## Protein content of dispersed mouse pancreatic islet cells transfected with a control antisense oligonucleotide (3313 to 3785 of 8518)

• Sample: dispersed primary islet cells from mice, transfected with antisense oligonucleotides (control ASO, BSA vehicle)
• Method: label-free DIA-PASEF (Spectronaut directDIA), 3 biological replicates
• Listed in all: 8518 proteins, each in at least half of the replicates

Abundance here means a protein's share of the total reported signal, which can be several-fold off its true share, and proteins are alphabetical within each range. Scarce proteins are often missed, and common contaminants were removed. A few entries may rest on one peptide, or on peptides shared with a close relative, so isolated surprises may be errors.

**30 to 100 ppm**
gene_name	accession	protein
Abcc1	O35379	Multidrug resistance-associated protein 1
Abcf2	Q99LE6	ATP-binding cassette sub-family F member 2
Abhd17c	Q8VCV1	Alpha/beta hydrolase domain-containing protein 17C
Add3	Q9QYB5	Gamma-adducin
Adi1	Q99JT9	Acireductone dioxygenase
Adra2a	Q01338	Alpha-2A adrenergic receptor
Ago3	Q8CJF9	Protein argonaute-3
Agpat5	Q9D1E8	1-acyl-sn-glycerol-3-phosphate acyltransferase epsilon
Agps	Q8C0I1	Alkyldihydroxyacetonephosphate synthase, peroxisomal
Agtrap	Q9WVK0	Type-1 angiotensin II receptor-associated protein
Ahi1	Q8K3E5	Jouberin
Akap17a	A0AAA9WW07	A-kinase anchor protein 17A
Alg1	Q921Q3	Chitobiosyldiphosphodolichol beta-mannosyltransferase
Alkbh3	Q8K1E6	Alpha-ketoglutarate-dependent dioxygenase alkB homolog 3
Ambp	Q07456	Protein AMBP
Anapc1	P53995	Anaphase-promoting complex subunit 1
Ankrd17	Q99NH0	Ankyrin repeat domain-containing protein 17
Ano6	Q6P9J9	Anoctamin-6
Aox1	G3X8P9	aldehyde oxidase
Arhgap5	P97393	Rho GTPase-activating protein 5
Arid1a	E9QAQ7	AT-rich interaction domain 1A
Arih2	Q9Z1K6	E3 ubiquitin-protein ligase ARIH2
Armc6	Q8BNU0	Armadillo repeat-containing protein 6
Armcx2	Q6A058	Armadillo repeat-containing X-linked protein 2
Ash2l	Q91X20	Set1/Ash2 histone methyltransferase complex subunit ASH2
Asph	Q8BSY0	Aspartyl/asparaginyl beta-hydroxylase
Atl1	Q8BH66	Atlastin-1
Atm	Q62388	Serine-protein kinase ATM
Atp2b2	F8WHB1	Calcium-transporting ATPase
Atp2b4	Q6Q477	Plasma membrane calcium-transporting ATPase 4
Atp5mk	Q78IK2	ATP synthase F(0) complex subunit k, mitochondrial
Atp7a	Q64430	Copper-transporting ATPase 1
Atp9b	A0A286YCV0	Phospholipid-transporting ATPase
Atxn2	O70305	Ataxin-2
AW551984	Q8BGF0	Expressed sequence AW551984
Babam1	Q3UI43	BRISC and BRCA1-A complex member 1
Bag3	Q9JLV1	BAG family molecular chaperone regulator 3
Bag5	Q8CI32	BAG family molecular chaperone regulator 5
Baiap2l1	Q9DBJ3	BAR/IMD domain-containing adapter protein 2-like 1
Baz1b	Q9Z277	Tyrosine-protein kinase BAZ1B
Bet1l	O35153	BET1-like protein
Bnip3l	Q9Z2F7	BCL2/adenovirus E1B 19 kDa protein-interacting protein 3-like
C9orf72	Q6DFW0	Guanine nucleotide exchange factor C9orf72 homolog
Casd1	Q7TN73	N-acetylneuraminate (7)9-O-acetyltransferase
Cask	A0A067XG53	Calcium/calmodulin dependent serine protein kinase
Casp3	P70677	Caspase-3
Cbfb	Q08024	Core-binding factor subunit beta
Cbl	P22682	E3 ubiquitin-protein ligase CBL
Cc2d1a	Q8K1A6	Coiled-coil and C2 domain-containing protein 1A
Ccdc43	Q9CR29	Coiled-coil domain-containing protein 43
Ccdc92	Q8VDN4	Coiled-coil domain-containing protein 92
Ccn2	P29268	CCN family member 2
Ccpg1	Q640L3	Cell cycle progression protein 1
Cdc40	Q9DC48	Pre-mRNA-processing factor 17
Cdkn1b	P46414	Cyclin-dependent kinase inhibitor 1B
Cep170b	Q80U49	Centrosomal protein of 170 kDa protein B
Cert1	Q9EQG9	Ceramide transfer protein
Cetn2	Q9R1K9	Centrin-2
Cfap36	Q8C6E0	Cilia- and flagella-associated protein 36
Chac2	Q9CQG1	Putative glutathione-specific gamma-glutamylcyclotransferase 2
Chchd6	Q91VN4	MICOS complex subunit Mic25
Chmp3	Q9CQ10	Charged multivesicular body protein 3
Chordc1	Q9D1P4	Cysteine and histidine-rich domain-containing protein 1
Chuk	Q60680	Inhibitor of nuclear factor kappa-B kinase subunit alpha
Clpp	O88696	ATP-dependent Clp protease proteolytic subunit, mitochondrial
Cnnm2	Q3TWN3	Metal transporter CNNM2
Cnot7	Q60809	CCR4-NOT transcription complex subunit 7
Comtd1	Q8BIG7	Catechol O-methyltransferase domain-containing protein 1
Coq6	Q8R1S0	Ubiquinone biosynthesis monooxygenase COQ6, mitochondrial
Cox17	P56394	Cytochrome c oxidase copper chaperone
Crat	P47934	Carnitine O-acetyltransferase
Crot	Q9DC50	Peroxisomal carnitine O-octanoyltransferase
Ctdnep1	Q3TP92	CTD nuclear envelope phosphatase 1
Cutc	Q9D8X1	Copper homeostasis protein cutC homolog
Cux1	H3BJN3	Protein CASP
Cwc15	Q9JHS9	Spliceosome-associated protein CWC15 homolog
Cxxc1	Q9CWW7	CXXC-type zinc finger protein 1
Cyp39a1	Q9JKJ9	24-hydroxycholesterol 7-alpha-hydroxylase
Cyp4v2	Q9DBW0	Cytochrome P450 4V2
Dcun1d1	Q9QZ73	DCN1-like protein 1
Ddx41	Q91VN6	Probable ATP-dependent RNA helicase DDX41
Dhx16	G3X8X0	RNA helicase
Dhx57	Q6P5D3	Putative ATP-dependent RNA helicase DHX57
Dhx58	Q99J87	ATP-dependent RNA helicase DHX58
Dlgap4	B1AZP2	Disks large-associated protein 4
Dmac2l	Q9CRA7	ATP synthase subunit s, mitochondrial
Dnaaf5	B9EJR8	Dynein axonemal assembly factor 5
Dnaja3	Q99M87	DnaJ homolog subfamily A member 3, mitochondrial
Dnajc21	E9Q8D0	DnaJ homolog subfamily C member 21
Dsp	E9Q557	Desmoplakin
Dtx3l	Q3UIR3	E3 ubiquitin-protein ligase DTX3L
Dynll2	Q9D0M5	Dynein light chain 2, cytoplasmic
Dyrk1a	F6U6X3	Dual specificity tyrosine-phosphorylation-regulated kinase 1A
Ebag9	Q9D0V7	Receptor-binding cancer antigen expressed on SiSo cells
Eefsec	Q9JHW4	Selenocysteine-specific elongation factor
Eif1	P48024	Eukaryotic translation initiation factor 1
Eif1ad13	A0A1Y7VJE9	Eukaryotic translation initiation factor 4C
Eif2ak2	Q03963	Interferon-induced, double-stranded RNA-activated protein kinase
Elavl4	Q61701	ELAV-like protein 4
Emc6	Q9CQW0	ER membrane protein complex subunit 6
Emc8	O70378	ER membrane protein complex subunit 8
Eml1	Q05BC3	Echinoderm microtubule-associated protein-like 1
Engase	Q8BX80	Cytosolic endo-beta-N-acetylglucosaminidase
Entpd5	Q9WUZ9	Ectonucleoside triphosphate diphosphohydrolase 5
Entpd7	Q3TCT4	Ectonucleoside triphosphate diphosphohydrolase 7
Eps8	Q08509	Epidermal growth factor receptor kinase substrate 8
Exosc10	P56960	Exosome complex component 10
Exosc8	Q9D753	Exosome complex component RRP43
Exosc9	Q9JHI7	Exosome complex component RRP45
Extl2	Q9ES89	Exostosin-like 2
Fam83h	Q148V8	Protein FAM83H
Far1	Q922J9	Fatty acyl-CoA reductase 1
Fbxl20	Q9CZV8	F-box/LRR-repeat protein 20
Fbxl4	Q8BH70	F-box/LRR-repeat protein 4
Fbxo11	Q7TPD1	F-box only protein 11
Fbxo6	Q9QZN4	F-box only protein 6
Fcho2	Q3UQN2	F-BAR domain only protein 2
Fdft1	P53798	Squalene synthase
Fkbp8	O35465	Peptidyl-prolyl cis-trans isomerase FKBP8
Fmn2	Q9JL04	Formin-2
Focad	A2AKG8	Focadhesin
Foxk1	P42128	Forkhead box protein K1
Fscn1	Q61553	Fascin
Fth1	P09528	Ferritin heavy chain
Fuca2	Q99KR8	Plasma alpha-L-fucosidase
Fundc2	Q9D6K8	FUN14 domain-containing protein 2
Fyco1	Q8VDC1	FYVE and coiled-coil domain-containing protein 1
Gabarapl1	Q8R3R8	Gamma-aminobutyric acid receptor-associated protein-like 1
Gck	P52792	Hexokinase-4
Gdpgp1	Q3TLS3	GDP-D-glucose phosphorylase 1
Get4	Q9D1H7	Golgi to ER traffic protein 4 homolog
Gga3	Q8BMI3	ADP-ribosylation factor-binding protein GGA3
Ggct	Q9D7X8	Gamma-glutamylcyclotransferase
Ggt7	Q99JP7	Glutathione hydrolase 7
Glmn	Q8BZM1	Glomulin
Gmfb	Q9CQI3	Glia maturation factor beta
Gng12	Q9DAS9	Guanine nucleotide-binding protein G(I)/G(S)/G(O) subunit gamma-12
Golm1	Q91XA2	Golgi membrane protein 1
Golph3l	Q8R088	Golgi phosphoprotein 3-like
Gpaa1	Q9WTK3	GPI-anchor transamidase component GPAA1
Gpatch11	Q3UFS4	G patch domain-containing protein 11
Gpld1	Q8VCU2	Phosphatidylinositol-glycan-specific phospholipase D
Gprin1	Q3UNH4	G protein-regulated inducer of neurite outgrowth 1
Gpx3	P46412	Glutathione peroxidase 3
Gramd1a	Q8VEF1	Protein Aster-A
Grk3	Q3UYH7	G protein-coupled receptor kinase 3
Gtf2b	P62915	Transcription initiation factor IIB
Gtf2e1	Q9D0D5	General transcription factor IIE subunit 1
Gtf2f1	Q3THK3	General transcription factor IIF subunit 1
Gtf3c3	Q3TMP1	General transcription factor IIIC, polypeptide 3
Gucy2c	Q3UWA6	Guanylyl cyclase C
Habp4	Q9JKS5	Intracellular hyaluronan-binding protein 4
Hapln1	Q9QUP5	Hyaluronan and proteoglycan link protein 1
Hars2	Q99KK9	Histidine--tRNA ligase, mitochondrial
Hbs1l	Q69ZS7	HBS1-like protein
Hdgfl2	Q3UMU9	Hepatoma-derived growth factor-related protein 2
Hk1	P17710	Hexokinase-1
Hook3	Q8BUK6	Protein Hook homolog 3
Hpgds	Q9JHF7	Hematopoietic prostaglandin D synthase
Hras	Q61411	GTPase HRas
Hsd17b7	O88736	3-keto-steroid reductase/17-beta-hydroxysteroid dehydrogenase 7
Hsdl2	Q2TPA8	Hydroxysteroid dehydrogenase-like protein 2
Hspa14	Q99M31	Heat shock 70 kDa protein 14
Ift140	E9PY46	Intraflagellar transport protein 140 homolog
Ikbkb	A0A0R4J0T4	IkappaB kinase
Inpp5j	P59644	Phosphatidylinositol 4,5-bisphosphate 5-phosphatase A
Ints14	Q8R3P6	Integrator complex subunit 14
Ints4	Q8CIM8	Integrator complex subunit 4
Ints6	Q6PCM2	Integrator complex subunit 6
Ireb2	Q811J3	Iron-responsive element-binding protein 2
Iscu	Q9D7P6	Iron-sulfur cluster assembly enzyme ISCU
Ist1	Q9CX00	IST1 homolog
Itga5	P11688	Integrin alpha-5
Itsn1	Q9Z0R4	Intersectin-1
Itsn2	Q9Z0R6	Intersectin-2
Kcmf1	Q80UY2	E3 ubiquitin-protein ligase KCMF1
Kiaa0513	Q8R0A7	Uncharacterized protein KIAA0513
Klc4	Q9DBS5	Kinesin light chain 4
Klhl22	Q99JN2	Kelch-like protein 22
Klhl9	Q6ZPT1	Kelch-like protein 9
Lamb1	P02469	Laminin subunit beta-1
Lamc1	F8VQJ3	Laminin, gamma 1
Lancl1	O89112	Glutathione S-transferase LANCL1
Ldah	A0AAR0Q0P9	Lipid droplet-associated hydrolase
Lims1	A0A0R4J005	LIM and senescent cell antigen-like-containing domain protein
Lmbrd1	Q8K0B2	Lysosomal cobalamin transport escort protein LMBD1
Lmf1	Q3U3R4	Lipase maturation factor 1
Lonp2	Q9DBN5	Lon protease homolog 2, peroxisomal
Loxl2	P58022	Lysyl oxidase homolog 2
Lpin1	Q91ZP3	Phosphatidate phosphatase LPIN1
Lratd2	D3YXJ5	LRAT domain containing 1
Lrrc58	Q3UGP9	Leucine-rich repeat-containing protein 58
Lrrfip2	A0A0G2JEP4	Leucine-rich repeat flightless-interacting protein 2
Lsr	Q99KG5	Lipolysis-stimulated lipoprotein receptor
Lzic	Q8K3C3	Protein LZIC
Macrod1	Q922B1	ADP-ribose glycohydrolase MACROD1
Mad1l1	Q9WTX8	Mitotic spindle assembly checkpoint protein MAD1
Mafa	Q8CF90	Transcription factor MafA
Man1a2	P39098	Mannosyl-oligosaccharide 1,2-alpha-mannosidase IB
Man1b1	A2AJ15	Endoplasmic reticulum mannosyl-oligosaccharide 1,2-alpha-mannosidase
Man2a2	Q8BRK9	Alpha-mannosidase 2x
Map2k1	P31938	Dual specificity mitogen-activated protein kinase kinase 1
Map4k4	A0A0A6YWM8	non-specific serine/threonine protein kinase
Map9	Q3TRR0	Microtubule-associated protein 9
Mast4	E9PWX8	non-specific serine/threonine protein kinase
Mblac1	Q8BWY4	Metallo-beta-lactamase domain-containing protein 1
Mcm4	P49717	DNA replication licensing factor MCM4
Mcm7	Q61881	DNA replication licensing factor MCM7
Mcmbp	Q8R3C0	Mini-chromosome maintenance complex-binding protein
Mecr	Q9DCS3	Enoyl-[acyl-carrier-protein] reductase, mitochondrial
Meltf	Q9R0R1	Melanotransferrin
Mfn1	Q811U4	Mitofusin-1
Mgst3	Q9CPU4	Glutathione S-transferase 3, mitochondrial
Mindy1	Q76LS9	Ubiquitin carboxyl-terminal hydrolase MINDY-1
Mmgt1	Q8K273	ER membrane protein complex subunit 5
Mms19	Q9D071	MMS19 nucleotide excision repair protein homolog
Mocs3	A2BDX3	Adenylyltransferase and sulfurtransferase MOCS3
Mpp1	P70290	55 kDa erythrocyte membrane protein
Mrpl1	Q99N96	Large ribosomal subunit protein uL1m
Mrpl11	Q9CQF0	Large ribosomal subunit protein uL11m
Mrpl37	Q921S7	Large ribosomal subunit protein mL37
Mrpl9	Q99N94	Large ribosomal subunit protein bL9m
Mrps23	Q8VE22	Small ribosomal subunit protein mS23
Mrps33	Q9D2R8	Small ribosomal subunit protein mS33
Mrps7	Q80X85	Small ribosomal subunit protein uS7m
Mrps9	Q9D7N3	Small ribosomal subunit protein uS9m
Mrrf	Q9D6S7	Ribosome-recycling factor, mitochondrial
Msh2	P43247	DNA mismatch repair protein Msh2
Mtatp6	P00848	ATP synthase F(0) complex subunit a
Mtcl1	Q3UHU5	Microtubule cross-linking factor 1
Mtcl2	E1U8D0	Microtubule cross-linking factor 2
Mtif2	Q91YJ5	Translation initiation factor IF-2, mitochondrial
Mtmr2	Q9Z2D1	Phosphatidylinositol-3,5-bisphosphate 3-phosphatase MTMR2
Myd88	P22366	Myeloid differentiation primary response protein MyD88
Naip2	Q9QUK4	Baculoviral IAP repeat-containing protein 1b
Naprt	Q8CC86	Nicotinate phosphoribosyltransferase
Nbea	Q9EPN1	Neurobeachin
Nbeal2	Q6ZQA0	Neurobeachin-like protein 2
Ncor2	F8VQL9	Nuclear receptor co-repressor 2
Ndufaf5	A2APY7	Arginine-hydroxylase NDUFAF5, mitochondrial
Ndufb8	Q9D6J5	NADH dehydrogenase [ubiquinone] 1 beta subcomplex subunit 8, mitochondrial
Nectin1	Q9JKF6	Nectin-1
Nelfe	P19426	Negative elongation factor E
Nemf	Q8CCP0	Ribosome quality control complex subunit NEMF
Nfkb1	P25799	Nuclear factor NF-kappa-B p105 subunit
Nfkb2	Q9WTK5	Nuclear factor NF-kappa-B p100 subunit
Nifk	Q91VE6	MKI67 FHA domain-interacting nucleolar phosphoprotein
Nol3	Q9D1X0	Nucleolar protein 3
Nop2	E9QN31	NOP2 nucleolar protein
Npdc1	Q64322	Neural proliferation differentiation and control protein 1
Nsdhl	Q9R1J0	Sterol-4-alpha-carboxylate 3-dehydrogenase, decarboxylating
Ntmt1	Q8R2U4	N-terminal Xaa-Pro-Lys N-methyltransferase 1
Ntpcr	Q9CQA9	Cancer-related nucleoside-triphosphatase homolog
Nub1	P54729	NEDD8 ultimate buster 1
Nudcd2	Q9CQ48	NudC domain-containing protein 2
Nudt14	Q9D142	Uridine diphosphate glucose pyrophosphatase NUDT14
Nufip2	Q5F2E7	FMR1-interacting protein NUFIP2
Nup153	E9Q3G8	Nuclear pore complex protein Nup153
Nup214	Q80U93	Nuclear pore complex protein Nup214
Nup35	Q8R4R6	Nucleoporin NUP35
Nup58	Q8R332	Nucleoporin p58/p45
Oasl1	Q8VI94	2'-5'-oligoadenylate synthase-like protein 1
Ogfr	Q99PG2	Opioid growth factor receptor
Ogt	Q8CGY8	UDP-N-acetylglucosamine--peptide N-acetylglucosaminyltransferase 110 kDa subunit
Os9	Q8K2C7	Protein OS-9
Ostm1	Q8BGT0	Osteopetrosis-associated transmembrane protein 1
Otud6b	Q8K2H2	Deubiquitinase OTUD6B
Oxsm	Q9D404	3-oxoacyl-[acyl-carrier-protein] synthase, mitochondrial
Pcid2	Q8BFV2	PCI domain-containing protein 2
Pcif1	P59114	mRNA (2'-O-methyladenosine-N(6)-)-methyltransferase
Pcmtd2	Q8BHD8	Protein-L-isoaspartate O-methyltransferase domain-containing protein 2
Pcna	P17918	Proliferating cell nuclear antigen
Pcsk9	Q80W65	Proprotein convertase subtilisin/kexin type 9
Pcyt1b	Q811Q9	Choline-phosphate cytidylyltransferase B
Pdcd11	Q6NS46	Protein RRP5 homolog
Pde1c	Q64338	Dual specificity calcium/calmodulin-dependent 3',5'-cyclic nucleotide phosphodiesterase 1C
Pdk3	Q922H2	[Pyruvate dehydrogenase (acetyl-transferring)] kinase isozyme 3, mitochondrial
Pdpk1	Q9Z2A0	3-phosphoinositide-dependent protein kinase 1
Pdxp	P60487	Chronophin
Pgs1	Q8BHF7	CDP-diacylglycerol--glycerol-3-phosphate 3-phosphatidyltransferase, mitochondrial
Phkb	A0AAQ4VMQ4	Phosphorylase b kinase regulatory subunit
Phldb2	Q8K1N2	Pleckstrin homology-like domain family B member 2
Pigg	D3Z3Y1	GPI ethanolamine phosphate transferase 2
Pigt	Q8BXQ2	GPI-anchor transamidase component PIGT
Pip4p2	Q9CZX7	Type 2 phosphatidylinositol 4,5-bisphosphate 4-phosphatase
Pkp4	Q68FH0	Plakophilin-4
Pla2g15	Q8VEB4	Lysosomal phospholipase A and acyltransferase
Plcb4	Q91UZ1	1-phosphatidylinositol 4,5-bisphosphate phosphodiesterase
Plekha5	E9Q6H8	Pleckstrin homology domain containing, family A member 5
Plin3	Q9DBG5	Perilipin-3
Plod3	Q9R0E1	Multifunctional procollagen lysine hydroxylase and glycosyltransferase LH3
Plpp6	Q9D4F2	Polyisoprenoid diphosphate/phosphate phosphohydrolase PLPP6
Pml	Q60953	Protein PML
Pmvk	Q9D1G2	Phosphomevalonate kinase
Pnliprp1	Q5BKQ4	Inactive pancreatic lipase-related protein 1
Pofut1	Q91ZW2	GDP-fucose protein O-fucosyltransferase 1
Polr2a	P08775	DNA-directed RNA polymerase II subunit RPB1
Polr2c	P97760	DNA-directed RNA polymerase II subunit RPB3
Pon2	Q62086	Serum paraoxonase/arylesterase 2
Ppfibp1	Q8C8U0	Liprin-beta-1
Ppm1f	Q8CGA0	Protein phosphatase 1F
Ppp1r11	A5A4Y9	E3 ubiquitin-protein ligase PPP1R11
Ppp1r37	Q8BKR5	Protein phosphatase 1 regulatory subunit 37
Ppp2r5d	Q7TNL5	Serine/threonine-protein phosphatase 2A 56 kDa regulatory subunit
Ppp3ca	P63328	Protein phosphatase 3 catalytic subunit alpha
Prepl	Q8C167	Prolyl endopeptidase-like
Prkab1	Q9R078	5'-AMP-activated protein kinase subunit beta-1
Prkce	P16054	Protein kinase C epsilon type
Prpf3	Q922U1	U4/U6 small nuclear ribonucleoprotein Prp3
Prpf31	Q8CCF0	U4/U6 small nuclear ribonucleoprotein Prp31
Prpf38b	Q80SY5	Pre-mRNA-splicing factor 38B
Prrc2b	F8WHT3	Proline-rich coiled-coil 2B
Prune2	Q52KR3	Protein prune homolog 2
Psmb10	O35955	Proteasome subunit beta type-10
Psmb9	A0A0R4J256	Proteasome subunit beta
Psme3	P61290	Proteasome activator complex subunit 3
Ptbp2	Q91Z31	Polypyrimidine tract-binding protein 2
Ptpn2	Q06180	Tyrosine-protein phosphatase non-receptor type 2
Ptpn9	O35239	Tyrosine-protein phosphatase non-receptor type 9
Pttg1ip	Q8R143	Pituitary tumor-transforming gene 1 protein-interacting protein
Pum1	Q80U78	Pumilio homolog 1
Pxdn	Q3UQ28	Peroxidasin homolog
Pxk	Q8BX57	PX domain-containing protein kinase-like protein
Qtrt2	B8ZXI1	Queuine tRNA-ribosyltransferase accessory subunit 2
Rab11fip1	E9Q8L9	RAB11 family interacting protein 1 (class I)
Rab25	Q9WTL2	Ras-related protein Rab-25
Rab3ip	A0A1W2P7K6	RAB3A interacting protein
Rab4a	P56371	Ras-related protein Rab-4A
Rad21	Q61550	Double-strand-break repair protein rad21 homolog
Rad50	P70388	DNA repair protein RAD50
Ranbp6	Q8BIV3	Ran-binding protein 6
Rbm15	Q0VBL3	RNA-binding protein 15
Rbm25	B2RY56	RNA-binding protein 25
Rce1	P57791	CAAX prenyl protease 2
Rcn3	Q8BH97	Reticulocalbin-3
Rcor1	Q8CFE3	REST corepressor 1
Rdh14	Q9ERI6	Retinol dehydrogenase 14
Rela	Q04207	Transcription factor p65
Relch	E9QM90	RAB11 binding and LisH domain, coiled-coil and HEAT repeat containing
Rhoc	Q62159	Rho-related GTP-binding protein RhoC
Ric8b	Q80XE1	Chaperone Ric-8B
Riok3	Q9DBU3	Serine/threonine-protein kinase RIO3
Rnf114	Q9ET26	E3 ubiquitin-protein ligase RNF114
Rnf121	Q8R1Z9	E3 ubiquitin ligase Rnf121
Rnf126	Q91YL2	E3 ubiquitin-protein ligase RNF126
Rnf40	Q3U319	E3 ubiquitin-protein ligase BRE1B
Rnps1	Q99M28	RNA-binding protein with serine-rich domain 1
Rpap3	Q9D706	RNA polymerase II-associated protein 3
Rpp40	Q8R1F9	Ribonuclease P protein subunit p40
Rras2	P62071	Ras-related protein R-Ras2
Rrp12	Q6P5B0	RRP12-like protein
Rsl1d1	Q8BVY0	Ribosomal L1 domain-containing protein 1
Sarm1	Q6PDS3	NAD(+) hydrolase SARM1
Scg5	P12961	Neuroendocrine protein 7B2
Senp7	Q8BUH8	Sentrin-specific protease 7
Sez6l	Q6P1D5	Seizure 6-like protein
Sf3a2	G3UVU2	Splicing factor 3a, subunit 2
Sgta	Q8BJU0	Small glutamine-rich tetratricopeptide repeat-containing protein alpha
Shc1	P98083	SHC-transforming protein 1
Siae	P70665	Sialate O-acetylesterase
Sidt2	Q8CIF6	SID1 transmembrane family member 2
Sigmar1	O55242	Sigma non-opioid intracellular receptor 1
Sik3	Q6P4S6	Serine/threonine-protein kinase SIK3
Sipa1l3	G3X9J0	Signal-induced proliferation-associated 1-like protein 3
Slc12a6	Q924N4	Solute carrier family 12 member 6
Slc25a14	Q9Z2B2	Brain mitochondrial carrier protein 1
Slc30a6	Q8BJM5	Zinc transporter 6
Slc35b4	Q8CIA5	Nucleotide sugar transporter SLC35B4
Slc36a1	Q8K4D3	Proton-coupled amino acid transporter 1
Slc44a3	Q921V7	Choline transporter-like protein 3
Slc7a1	Q09143	High affinity cationic amino acid transporter 1
Slit3	Q9WVB4	Slit homolog 3 protein
Slk	O54988	STE20-like serine/threonine-protein kinase
Slmap	Q3URD3	Sarcolemmal membrane-associated protein
Smcr8	Q3UMB5	Guanine nucleotide exchange protein SMCR8
Smg6	P61406	Telomerase-binding protein EST1A
Smurf1	Q9CUN6	E3 ubiquitin-protein ligase SMURF1
Snx14	Q8BHY8	Sorting nexin-14
Snx17	Q8BVL3	Sorting nexin-17
Snx18	Q8C788	Sorting nexin
Soat1	Q61263	Sterol O-acyltransferase 1
Sorbs1	E9QNA7	Sorbin and SH3 domain containing 1
Spag9	Q58A65	C-Jun-amino-terminal kinase-interacting protein 4
Specc1l	Q2KN98	Cytospin-A
Spg7	Q3ULF4	Mitochondrial inner membrane m-AAA protease component paraplegin
Sra1	Q80VJ2	Steroid receptor RNA activator 1
Srsf2	Q62093	Serine/arginine-rich splicing factor 2
Stk11ip	Q3TAA7	Serine/threonine-protein kinase 11-interacting protein
Stk24	Q99KH8	Serine/threonine-protein kinase 24
Stk3	Q9JI10	Serine/threonine-protein kinase 3
Strada	Q3UUJ4	STE20-related kinase adapter protein alpha
Stub1	Q9WUD1	E3 ubiquitin-protein ligase CHIP
Stx1a	O35526	Syntaxin-1A
Stx6	Q9JKK1	Syntaxin-6
Sult2b1	O35400	Sulfotransferase 2B1
Supt6h	Q62383	Transcription elongation factor SPT6
Svil	E9Q3Z5	Supervillin
Synpo	Q8CC35	Synaptopodin
Synpr	Q8BGN8	Synaptoporin
Tacc1	F8VQ95	Transforming, acidic coiled-coil containing protein 1
Taco1	Q8K0Z7	Translational activator of cytochrome c oxidase 1
Taok2	Q6ZQ29	Serine/threonine-protein kinase TAO2
Tbc1d5	Q80XQ2	TBC1 domain family member 5
Tbc1d9b	Q5SVR0	TBC1 domain family member 9B
Tbca	P48428	Tubulin-specific chaperone A
Tbcc	Q8VCN9	Tubulin-specific chaperone C
Tbck	Q8BM85	TBC domain-containing protein kinase-like protein
Tbrg4	Q91YM4	FAST kinase domain-containing protein 4
Tcof1	O08784	Treacle protein
Tgoln1	Q62313	Trans-Golgi network integral membrane protein 1
Thoc3	Q8VE80	THO complex subunit 3
Thy1	P01831	Thy-1 membrane glycoprotein
Thyn1	Q91YJ3	Thymocyte nuclear protein 1
Tlr3	Q99MB1	Toll-like receptor 3
Tmed6	Q9CQG0	Transmembrane emp24 domain-containing protein 6
Tmem104	Q3TB48	Transmembrane protein 104
Tmem168	Q91VX9	Transmembrane protein 168
Tmem176a	Q9DCS1	Transmembrane protein 176A
Tmem186	Q9CR76	Transmembrane protein 186
Tmem215	A7E1Z1	Transmembrane protein 215
Tnik	P83510	Traf2 and NCK-interacting protein kinase
Tnrc6b	Q8BKI2	Trinucleotide repeat-containing gene 6B protein
Tns1	E9Q0S6	Tensin-1
Toe1	Q9D2E2	Target of EGR1 protein 1
Tox4	Q8BU11	TOX high mobility group box family member 4
Trappc13	Q3TIR1	Trafficking protein particle complex subunit 13
Trappc5	Q9CQA1	Trafficking protein particle complex subunit 5
Trim56	A0A0R4J0Q6	RING-type E3 ubiquitin transferase
Triobp	Q99KW3	TRIO and F-actin-binding protein
Trps1	Q925H1	Zinc finger transcription factor Trps1
Tsen34	Q8BMZ5	tRNA-splicing endonuclease subunit Sen34
Ttc1	Q91Z38	Tetratricopeptide repeat protein 1
Tubgcp2	Q921G8	Gamma-tubulin complex component 2
Tut7	Q5BLK4	Terminal uridylyltransferase 7
Tvp23b	Q9D8T4	Golgi apparatus membrane protein TVP23 homolog B
Twsg1	Q9EP52	Twisted gastrulation protein homolog 1
Txndc9	Q9CQ79	Thioredoxin domain-containing protein 9
Ubap2	Q91VX2	Ubiquitin-associated protein 2
Ube2q1	Q7TSS2	Ubiquitin-conjugating enzyme E2 Q1
Ube2q2	Q8K2Z8	Ubiquitin-conjugating enzyme E2 Q2
Ube2z	Q3UE37	Ubiquitin-conjugating enzyme E2 Z
Ublcp1	Q8BGR9	Ubiquitin-like domain-containing CTD phosphatase 1
Uevld	Q3U1V6	Ubiquitin-conjugating enzyme E2 variant 3
Unc119b	Q8C4B4	Protein unc-119 homolog B
Uqcrb	Q9D855	Cytochrome b-c1 complex subunit 7
Uqcrq	Q9CQ69	Cytochrome b-c1 complex subunit 8
Usp15	Q8R5H1	Ubiquitin carboxyl-terminal hydrolase 15
Usp39	Q3TIX9	Ubiquitin carboxyl-terminal hydrolase 39
Usp48	Q3V0C5	Ubiquitin carboxyl-terminal hydrolase 48
Vamp4	O70480	Vesicle-associated membrane protein 4
Vcpip1	A0A0R4J0M9	ubiquitinyl hydrolase 1
Vps18	Q8R307	Vacuolar protein sorting-associated protein 18 homolog
Vps4a	Q8VEJ9	Vacuolar protein sorting-associated protein 4A
Vps4b	P46467	Vacuolar protein sorting-associated protein 4B
Vps8	Q0P5W1	Vacuolar protein sorting-associated protein 8 homolog
Wars2	Q9CYK1	Tryptophan--tRNA ligase, mitochondrial
Washc1	Q8VDD8	WASH complex subunit 1
Wdr36	Q3TA68	WD repeat domain 36
Wdr41	Q3UDP0	WD repeat-containing protein 41
Wdr43	Q6ZQL4	WD repeat-containing protein 43
Wdr48	Q8BH57	WD repeat-containing protein 48
Wipf2	Q6PEV3	WAS/WASL-interacting protein family member 2
Wnk2	E0CYT1	non-specific serine/threonine protein kinase
Wnt4	P22724	Protein Wnt-4
Wwox	Q91WL8	WW domain-containing oxidoreductase
Xpo4	A0A0R4J254	Exportin-4
Xrcc1	Q60596	DNA repair protein XRCC1
Yars2	Q8BYL4	Tyrosine--tRNA ligase, mitochondrial
Yipf6	Q8BR70	Protein YIPF6
Ylpm1	D3YWX2	YLP motif containing 1
Zdhhc5	Q8VDZ4	Palmitoyltransferase ZDHHC5
Zfp638	A0A0N4SV80	Zinc finger protein 638
Znfx1	Q8R151	NFX1-type zinc finger-containing protein 1